# Prothrombin (F2) in Rattus norvegicus

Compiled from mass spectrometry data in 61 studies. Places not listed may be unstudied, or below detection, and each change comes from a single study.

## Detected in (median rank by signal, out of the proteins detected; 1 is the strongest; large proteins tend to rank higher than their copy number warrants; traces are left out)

- blood serum  #28 of 660 (2 studies, 14 to 42)
- cerebrospinal fluid  #63 of 730 (2 studies, 20 to 110)
- blood plasma  #39 of 230 (3 studies, 30 to 53)
- urine  #200 of 1900 (1 study)
- skin  #140 of 780 (1 study)
- left atrium  #510 of 5600 (1 study)
- right atrium  #540 of 5700 (1 study)
- bronchoalveolar lavage fluid  #170 of 470 (1 study)
- right ventricle  #650 of 5300 (1 study)
- cochlea  #430 of 2000 (1 study)
- periodontal ligament  #250 of 600 (1 study)
- left ventricle  #760 of 5400 (1 study)
- lung  #790 of 5100 (3 studies, 720 to 800)
- heart left ventricle  #640 of 3300 (5 studies, 480 to 1500)
- neurointermediate lobe of pituitary  #1200 of 7400 (2 studies, 940 to 1400)
- heart ventricle  #680 of 2100 (1 study)
- blood  #600 of 1400 (1 study)
- trigeminal ganglion  #1100 of 4800 (1 study)
- liver  #920 of 3100 (12 studies, middle half 850 to 1000)
- biotube graft  #710 of 1600 (1 study)
- spinal cord  #1300 of 5100 (2 studies, 1100 to 1500)
- ovary  #920 of 2400 (1 study)
- heart  #870 of 2100 (11 studies, middle half 700 to 1000)
- heart primordium  #1800 of 7200 (1 study)
- primitive heart tube  #1800 of 7100 (1 study)
- cardiomyocytes  #1700 of 5500 (1 study)
- muscle  #950 of 1400 (1 study)
- spleen  #1400 of 2600 (1 study)
- testis  #1500 of 3000 (4 studies, 1100 to 2800)
- primary hepatocytes  #1300 of 2200 (1 study)
- submandibular gland  #2000 of 4700 (1 study)
- kidney  #1800 of 4000 (6 studies, 1400 to 3700)
- skeletal muscle  #1700 of 2600 (2 studies, 990 to 2300)
- lateral septum  #2200 of 3800 (1 study)
- brain  #2100 of 3400 (2 studies, 1800 to 2400)
- thymus  #2500 of 3800 (1 study)
- medial prefrontal cortex  #2700 of 4500 (1 study)
- glomerulus  #3600 of 6200 (1 study)

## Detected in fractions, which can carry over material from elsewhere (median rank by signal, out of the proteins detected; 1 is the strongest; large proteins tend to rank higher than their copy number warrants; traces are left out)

- blood plasma, depleted of abundant proteins  #44 of 2800 (2 studies, 42 to 47)
- urine, extracellular vesicles  #87 of 410 (1 study)
- liver, microsomes  #900 of 5400 (1 study)

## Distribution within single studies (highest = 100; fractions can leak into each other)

- heart 100, lung 88, liver 83, testis 47, down to spleen 26
- lung 100, kidney 24, skeletal muscle 23, testis 19

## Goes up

- bile acid diet (1% w/w, 10 days) vs control diet, in colonic epithelial cells isolated from male Wistar Munich rats: 1.5x (n=5)
- 4 h after 13.5 min ischemia-reperfusion vs early time point, without preconditioning, in left ventricular myocardium of adult male Sprague-Dawley rats: 2.9x (n=8)
- pregnancy (day 18 of gestation) vs non-pregnant, in liver of adult female Wistar rats: 1.6x (n=7)
- 3 h after oleic acid vs before treatment, in lung tissue of rats: 3.6x (n=3)
- 6 h after oleic acid vs before treatment, in lung tissue of rats: 3x (n=3)
- cryoapplication spinal cord injury site vs intact (15 h), in spinal cord of adult Sprague-Dawley rats: 19x (n=2)

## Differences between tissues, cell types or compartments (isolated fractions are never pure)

- defect callus with scaffold vs contralateral bone, non-diabetic rats, 21 days, in femoral bone tissue of rats: 2.2x lower (n=4)
- defect callus with scaffold vs contralateral bone, diabetic rats, 21 days, in femoral bone tissue of rats: 1.6x lower (n=4)
- kidney vs lung, in Rattus norvegicus: 2.6x lower (n=8, technical repeats)
- lung vs kidney, in Rattus norvegicus: 3.9x higher (n=4)
- skeletal muscle vs liver, both fresh frozen, in Rattus norvegicus: 2.1x lower (n=4)
- testis vs liver, both fresh frozen, in Rattus norvegicus: 2.2x lower (n=4)